Title: Uncharacterized protein (TSNARE1) in Gallus gallus [A0A1D5PJ57]

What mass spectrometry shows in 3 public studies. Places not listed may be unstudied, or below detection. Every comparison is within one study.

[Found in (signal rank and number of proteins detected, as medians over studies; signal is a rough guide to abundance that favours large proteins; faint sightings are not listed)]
* brain: rank 1700 of 6300 (1 study)
* DT40 cells: rank 2200 of 6100 (1 study)

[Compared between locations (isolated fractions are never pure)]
* migrasomes (trypsin) vs cell body [Gallus gallus embryo cells]: 1.7× lower (n=2)